**Freeze-drying versus flash freezing of Escherichia coli K-12 MG1655 cell pellets before bead-beating: protein recovery**

Each LB culture of Escherichia coli K-12 MG1655 was split in two, and one pellet was freeze-dried (lyophilized) while the other was flash frozen in liquid nitrogen. Both were then bead-beaten and extracted in the same urea, thiourea and detergent buffer. Because the cells are identical, differences reflect how efficiently each preparation releases and solubilises proteins, not changes in the bacteria. Drying is thought to weaken the cell envelope and make it easier to break mechanically.

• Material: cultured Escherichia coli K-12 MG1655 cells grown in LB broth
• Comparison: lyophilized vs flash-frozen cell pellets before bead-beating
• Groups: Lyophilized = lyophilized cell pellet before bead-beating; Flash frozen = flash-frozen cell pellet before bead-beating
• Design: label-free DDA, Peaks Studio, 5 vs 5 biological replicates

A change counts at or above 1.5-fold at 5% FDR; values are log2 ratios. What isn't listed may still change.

Of 1092 proteins compared, 64 were higher and 5 lower in “Lyophilized” than in “Flash frozen”.

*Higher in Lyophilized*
gene,accession,protein name,log2 ratio,replicates agreeing
lpp,P69776,Major outer membrane lipoprotein Lpp,+6.5,5/5
rhlE,P25888,ATP-dependent RNA helicase RhlE,+5.7,3/3
rpsL,P0A7S3,Small ribosomal subunit protein uS12,+5.5,5/5
rplB,P60422,Large ribosomal subunit protein uL2,+4.5,5/5
djlA,P31680,Co-chaperone protein DjlA,+3.9,5/5
rpsC,P0A7V3,Small ribosomal subunit protein uS3,+3.7,5/5
mgtA,P0ABB8,"Magnesium-transporting ATPase, P-type 1",+3.5,5/5
nagE,P09323,PTS system N-acetylglucosamine-specific EIICBA component,+3.4,5/5
yidC,P25714,Membrane protein insertase YidC,+3.4,4/4
rplP,P0ADY7,Large ribosomal subunit protein uL16,+3.2,5/5
acrB,P31224,Multidrug efflux pump subunit AcrB,+3.2,5/5
rpsN,P0AG59,Small ribosomal subunit protein uS14,+3.1,5/5
lamB,P02943,Maltoporin,+3.0,5/5
rpmH,P0A7P5,Large ribosomal subunit protein bL34,+2.9,5/5
rplK,P0A7J7,Large ribosomal subunit protein uL11,+2.9,4/4
mscK,P77338,Mechanosensitive channel MscK,+2.7,5/5
rluC,P0AA39,Ribosomal large subunit pseudouridine synthase C,+2.6,5/5
rpsD,P0A7V8,Small ribosomal subunit protein uS4,+2.6,5/5
gatC,P69831,PTS system galactitol-specific EIIC component,+2.5,5/5
cydB,P0ABK2,Cytochrome bd-I ubiquinol oxidase subunit 2,+2.5,3/3
rpsT,P0A7U7,Small ribosomal subunit protein bS20,+2.5,5/5
rpsG,P02359,Small ribosomal subunit protein uS7,+2.4,5/5
feoB,P33650,Fe(2+) transporter FeoB,+2.4,3/3
rpsU,P68679,Small ribosomal subunit protein bS21,+2.4,5/5
rplQ,P0AG44,Large ribosomal subunit protein bL17,+2.4,5/5
ompC,P06996,Outer membrane porin C,+2.4,5/5
rluB,P37765,Ribosomal large subunit pseudouridine synthase B,+2.3,3/3
treB,P36672,PTS system trehalose-specific EIIBC component,+2.3,5/5
rpsI,P0A7X3,Small ribosomal subunit protein uS9,+2.2,3/3
rplO,P02413,Large ribosomal subunit protein uL15,+2.2,5/5
rpsS,P0A7U3,Small ribosomal subunit protein uS19,+2.1,5/5
appC,P26459,Cytochrome bd-II ubiquinol oxidase subunit 1,+2.1,5/5
rpsM,P0A7S9,Small ribosomal subunit protein uS13,+2.1,5/5
wzzB,P76372,Chain length determinant protein,+1.9,5/5
rpmA,P0A7L8,Large ribosomal subunit protein bL27,+1.9,5/5
secY,P0AGA2,Protein translocase subunit SecY,+1.8,5/5
ftsH,P0AAI3,ATP-dependent zinc metalloprotease FtsH,+1.7,5/5
cydA,P0ABJ9,Cytochrome bd-I ubiquinol oxidase subunit 1,+1.7,5/5
tolQ,P0ABU9,Tol-Pal system protein TolQ,+1.7,5/5
cyoA,P0ABJ1,Cytochrome bo(3) ubiquinol oxidase subunit 2,+1.7,5/5
cyoB,P0ABI8,Cytochrome bo(3) ubiquinol oxidase subunit 1,+1.6,5/5
rpmG,P0A7N9,Large ribosomal subunit protein bL33,+1.6,5/5
rpsK,P0A7R9,Small ribosomal subunit protein uS11,+1.6,5/5
dcuA,P0ABN5,C4-dicarboxylate transporter DcuA,+1.6,5/5
rplN,P0ADY3,Large ribosomal subunit protein uL14,+1.6,5/5
rpmB,P0A7M2,Large ribosomal subunit protein bL28,+1.6,5/5
rplC,P60438,Large ribosomal subunit protein uL3,+1.5,5/5
btsT,P39396,Pyruvate/proton symporter BtsT,+1.5,5/5
yajC,P0ADZ7,Sec translocon accessory complex subunit YajC,+1.4,5/5
atpB,P0AB98,ATP synthase subunit a,+1.4,5/5
rplX,P60624,Large ribosomal subunit protein uL24,+1.4,5/5
rpmF,P0A7N4,Large ribosomal subunit protein bL32,+1.4,5/5
wecA,P0AC78,Undecaprenyl-phosphate alpha-N-acetylglucosaminyl 1-phosphate transferase,+1.3,5/5
proP,P0C0L7,Proline/betaine transporter,+1.3,5/5
infC,P0A707,Translation initiation factor IF-3,+1.3,5/5
rplS,P0A7K6,Large ribosomal subunit protein bL19,+1.2,5/5
rplV,P61175,Large ribosomal subunit protein uL22,+1.2,5/5
cyoC,P0ABJ3,Cytochrome bo(3) ubiquinol oxidase subunit 3,+1.2,5/5
ptsG,P69786,PTS system glucose-specific EIICB component,+1.2,5/5
msrB,P0A746,Peptide methionine sulfoxide reductase MsrB,+1.0,5/5
mscL,P0A742,Large-conductance mechanosensitive channel,+0.9,5/5
rplF,P0AG55,Large ribosomal subunit protein uL6,+0.7,5/5
rplR,P0C018,Large ribosomal subunit protein uL18,+0.7,5/5
pgi,P0A6T1,Glucose-6-phosphate isomerase,+0.6,5/5

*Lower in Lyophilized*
gene name,accession,protein,log2 ratio,replicates agreeing
xylB,P09099,Xylulose kinase,-5.4,2/2
fsaB,P32669,Fructose-6-phosphate aldolase 2,-4.0,3/3
rnc,P0A7Y0,Ribonuclease 3,-0.9,5/5
frmA,P25437,S-(hydroxymethyl)glutathione dehydrogenase,-0.8,5/5
tdcB,P0AGF6,L-threonine dehydratase catabolic TdcB,-0.7,5/5

The proteins recovered better from dried pellets include many membrane proteins: the murein lipoprotein Lpp, the efflux pump subunit AcrB, the insertase YidC, the translocon subunit SecY, porins such as LamB and OmpC, and several PTS transporters. Ribosomal proteins rise about as often, most strongly uS12 and uL2, and as a group they shift more than inner-membrane proteins. These shifts describe extraction bias between two sample preparations and say nothing about gene expression in the cells.